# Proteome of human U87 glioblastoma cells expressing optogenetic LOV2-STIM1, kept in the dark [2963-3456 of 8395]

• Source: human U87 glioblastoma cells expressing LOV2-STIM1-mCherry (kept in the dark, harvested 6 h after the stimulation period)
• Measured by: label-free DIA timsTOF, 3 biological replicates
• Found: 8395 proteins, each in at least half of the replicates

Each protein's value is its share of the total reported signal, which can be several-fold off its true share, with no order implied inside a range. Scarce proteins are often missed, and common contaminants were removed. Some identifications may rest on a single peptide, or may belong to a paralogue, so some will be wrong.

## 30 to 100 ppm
• AATF
• ABCC4
• ABHD5
• ABI2
• ACADS
• ACBD3
• ACBD5
• ACSS2
• ACY1
• ADAM17
• ADGRE5
• ADISSP
• ADO
• ADPRS
• AFG2B
• AGA
• AGPAT4
• AKAP8
• AKAP8L
• ALDH1L2
• ALG5
• ALKBH2
• AMFR
• ANAPC4
• ANAPC7
• ANKLE2
• ANKRD52
• ANKZF1
• AP3S1
• APOOL
• AQR
• ARFGAP2
• ARFGEF2
• ARFIP1
• ARFIP2
• ARHGAP35
• ARHGEF40
• ARMC1
• ARMC8
• ARMC9
• ARSA
• ASCC2
• ATP13A3
• ATP6V0A2
• ATPAF1
• ATXN2
• AXL
• BCAP29
• BCKDHB
• BCL2L1
• BCS1L
• BLOC1S4
• BRCC3
• BRD4
• BTAF1
• C2CD2
• CAMK2G
• CASP6
• CBR3
• CBX1
• CC2D1B
• CCDC127
• CCDC134
• CCNB1
• CCNK
• CD320
• CDC40
• CDC42BPB
• CDK5RAP1
• CDK7
• CDKAL1
• CFAP36
• CFDP1
• CKLF
• CKS1B
• CLASP2
• CLIP2
• CLMP
• CLPB
• CLPTM1L
• CMTR1
• CNOT7
• COG2
• COG4
• COG5
• COMMD5
• COPZ1
• CREG1
• CTBP1
• CTDNEP1
• CTDSPL2
• CTPS2
• CTTNBP2NL
• CUL4B
• CUTC
• CYBC1
• CYTH1
• DAD1
• DAXX
• DBT
• DCXR
• DDR2
• DDX10
• DDX28
• DDX31
• DHX57
• DIP2B
• DLGAP5
• DMAP1
• DNAJB12
• DNAJC10
• DNAJC17
• DNAJC2
• DOCK7
• DPY19L1
• DRAP1
• DTNA
• DYNLT1
• EDC3
• EHBP1L1
• ELF2
• ELMO2
• ELP1
• EML2
• ENG
• ENOPH1
• ERC1
• ERCC2
• ESF1
• EXOG
• EXOSC3
• F11R
• FAM177A1
• FAM241A
• FAM91A1
• FAP
• FARS2
• FBXO22
• FBXO30
• FDX2
• FIBP
• FIS1
• FLAD1
• FN1
• FNDC3B
• FNTA
• FNTB
• FOXRED1
• FRG1
• FRYL
• FYCO1
• GALM
• GALNT1
• GCLC
• GDAP1
• GHDC
• GIT2
• GK
• GLE1
• GLMP
• GMPR2
• GNAS
• GNB1L
• GNB4
• GNPAT
• GOLGA3
• GOLGA5
• GOLM1
• GPR89A
• GSTM4
• GTF3C1
• GTF3C5
• GUSB
• HDAC1
• HDHD2
• HECTD1
• HELLS
• HMOX2
• HNRNPA1L2
• HSBP1
• HSPA4L
• HSPB8
• IDI1
• IKBKB
• INCENP
• INIP
• INTS13
• INTS6
• ISCA2
• ITCH
• JUN
• KCMF1
• KCNMA1
• KDM2A
• KIAA2013
• KIDINS220
• KIF22
• KIF4A
• KIFC1
• KNSTRN
• KRI1
• LANCL1
• LETMD1
• LIG1
• LIG4
• LIMS3
• LIPA
• LMAN2L
• LPCAT3
• LPCAT4
• LRCH3
• LRRC57
• LRRFIP1
• LRRFIP2
• LRSAM1
• LSM7
• LYRM7
• MAD2L1
• MAK16
• MAOA
• MAP2K3
• MAP2K4
• MAPK3
• MAPKAPK3
• MAZ
• MBD3
• MCCC1
• MCL1
• MEA1
• MECR
• MED1
• MELK
• MEMO1
• METTL3
• MGAT2
• MICAL3
• MID1
• MIDEAS
• MLF2
• MMS19
• MOCS2
• MRGPRG
• MRM3
• MRPL20
• MRPL35
• MRPL50
• MSI2
• MTFP1
• MTG1
• MTIF2
• MYCBP
• NAA30
• NAB1
• NADK2
• NDC80
• NECAP1
• NELFB
• NMD3
• NOL11
• NOM1
• NOSIP
• NUDCD1
• NUDCD3
• NUDT16
• NUDT2
• NUDT9
• NUP188
• NUTF2
• OGFOD1
• ORC6
• OXA1L
• PACSIN3
• PARN
• PBXIP1
• PCBP3
• PCM1
• PDE6D
• PDHX
• PDS5B
• PGAP4
• PHAX
• PHF14
• PHF6
• PIGO
• PIK3C3
• PIK3R4
• PIP4K2B
• PIP4K2C
• PITPNC1
• PLK1
• PLPP6
• PMM2
• PNKP
• POGLUT1
• POLD2
• POLR1B
• POLR2D
• POLR2F
• POLR2I
• POLR3B
• POP4
• PPIE
• PPIL3
• PPM1A
• PPP1R10
• PPP1R12C
• PPP5C
• PPP6R3
• PPWD1
• PRKG1
• PRKRA
• PRMT9
• PRORP
• PRRC2A
• PRRX1
• PSMG3
• PSPH
• PTK2
• PTPN12
• PTPN23
• QRSL1
• RAB29
• RAB5B
• RABGAP1
• RABGEF1
• RABGGTA
• RABL6
• RANBP9
• RARS2
• RASSF8
• RBM17
• RBM19
• RBPJ
• RCC1L
• RCOR1
• RDH14
• RELA
• RER1
• RFK
• RING1
• RIOX1
• RMC1
• RNASEH2C
• RNF126
• RNF213
• ROCK1
• RPRD2
• RPS6KB2
• RRAS2
• RRP8
• RTN4IP1
• SARS2
• SASH1
• SBF1
• SCAF4
• SCARB1
• SCYL2
• SEC24A
• SETD7
• SF3B4
• SFSWAP
• SGPP1
• SHCBP1
• SHPK
• SIN3A
• SKIC8
• SLC12A9
• SLC30A9
• SLC35A2
• SLC5A6
• SMARCA1
• SMG9
• SMNDC1
• SNIP1
• SNX14
• SNX17
• SNX24
• SNX27
• SNX4
• SNX8
• SPART
• SPATS2L
• SPC25
• SPCS3
• SPIN1
• SPRYD4
• SPRYD7
• SQLE
• SRBD1
• SRR
• SRSF4
• SSU72
• STAG1
• STAG2
• STAM2
• STAMBP
• STARD9
• STAT2
• STOM
• STRIP2
• STRN4
• STX8
• SUCLA2
• SUZ12
• SYNC
• SYNJ2
• TAOK1
• TAOK3
• TBC1D15
• TBC1D2
• TBC1D4
• TBC1D5
• TBCB
• TDP1
• TELO2
• TEX10
• TFCP2
• TGOLN2
• THOC5
• TIGAR
• TIMM22
• TIMM29
• TIPRL
• TK2
• TMBIM6
• TMEM160
• TMEM65
• TNS1
• TOR1B
• TOR2A
• TRADD
• TRAM1
• TRAPPC11
• TRIM22
• TRIO
• TRIP4
• TRMT1
• TRMT11
• TRMT2A
• TSEN34
• TSR2
• TTI1
• TTN
• TXNDC9
• UAP1
• UBA5
• UBE2L6
• UBE2O
• UBE2Q1
• UBP1
• UBR7
• UEVLD
• UNG
• UPF2
• UQCC1
• UQCR10
• USP11
• USP15
• USP46
• UTP11
• UTP25
• VAC14
• VANGL1
• VPS16
• VPS25
• VPS26C
• VPS37C
• VPS51
• VTA1
• VTI1B
• VWA8
• WASHC2A
• WASL
• WDHD1
• WDR11
• WDR33
• WDR37
• WDR5
• WDR54
• XPO5
• XPO7
• YBEY
• YIPF3
• YTHDC1
• YTHDC2
• YTHDF1
• ZC3H7B
• ZCCHC4
• ZDHHC13
• ZFP36L2
• ZHX1
• ZNF445
• ZNF622
• ZRANB2